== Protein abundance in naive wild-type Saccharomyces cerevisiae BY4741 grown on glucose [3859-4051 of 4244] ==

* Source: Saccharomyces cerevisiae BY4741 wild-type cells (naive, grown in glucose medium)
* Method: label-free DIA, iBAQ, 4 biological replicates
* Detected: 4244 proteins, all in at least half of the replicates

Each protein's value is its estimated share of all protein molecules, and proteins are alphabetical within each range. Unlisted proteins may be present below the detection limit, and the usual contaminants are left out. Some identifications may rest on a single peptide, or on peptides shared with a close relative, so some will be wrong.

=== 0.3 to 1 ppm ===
* ALY1
* APM2
* ARG81
* ATG13
* AXL1
* BAP3
* BCK1
* BIT61
* BRR6
* BSC6
* BUB3
* CDC23
* CIP1
* CLF1
* CRT10
* CTK2
* DIA4
* DOT1
* EGT2
* EMC3
* GAP1
* GIS1
* GYP8
* HMI1
* ISM1
* KIP2
* LCD1
* MAD3
* MCM10
* MCM21
* MET1
* MSH1
* MSK1
* MSM1
* MTC4
* MTC6
* MTG2
* NHX1
* NPP1
* OAF1
* OAR1
* ORC3
* PEX8
* PIC2
* PMD1
* PNT1
* PPT2
* PUT3
* PXA2
* RAD16
* RAD33
* RAD59
* RAD9
* RGM1
* ROX1
* RPM2
* SAK1
* SKS1
* SNG1
* SPC105
* SPO7
* SPP41
* SRX1
* SSK2
* SSY5
* TEM1
* TPK1
* TPO1
* TRF5
* UAF30
* UBX3
* VAC17
* VPS15
* VPS72
* YBL059W
* YDR131C
* YEH1
* YGL114W
* YGR201C
* YLR278C
* YMD8
* YPL077C
* ZDS1
* ZRT1

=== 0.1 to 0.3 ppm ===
* ADF1
* ADR1
* AHC1
* AIM39
* ALG3
* APC4
* ARG3
* ARN2
* ART10
* ASH1
* ATC1
* CCC2
* CCH1
* CIN8
* CLB2
* CNN1
* COQ10
* CRD1
* CSF1
* CSI1
* DBP1
* DCS2
* DNA2
* DOA4
* ECM18
* ECM38
* ECM9
* EGH1
* ENV7
* ESL2
* FAB1
* FAR10
* FMP16
* FMP30
* FRK1
* FYV10
* GAL80
* GEP3
* GPI14
* GSY1
* HAP1
* IMA1
* IRA2
* IRC20
* ITR2
* JLP2
* KIP1
* KSH1
* KTR5
* LAS1
* LMO1
* LRE1
* LSB6
* LST7
* LTE1
* MDM12
* MDM32
* MEF2
* MET30
* MGS1
* MHO1
* MIP1
* MRX9
* MSS18
* MTG1
* NSI1
* NTG1
* ODC1
* ORT1
* PAC2
* PER1
* PRP24
* PUS6
* RDS2
* RFX1
* RRN3
* RRN5
* RTC4
* SLD2
* SOV1
* SPC97
* SPP382
* SRF1
* SSN2
* SSN3
* SWI5
* SYT1
* TAZ1
* TDA7
* TDA9
* TEA1
* TIS11
* TRS65
* TTI2
* TY1B-MR2
* UBP16
* UBR2
* VAB2
* VID28
* VPS16
* VPS8
* WAR1
* YDL129W
* YGK3
* YHR078W
* YLR049C
* YML037C
* YMR160W
* YMR265C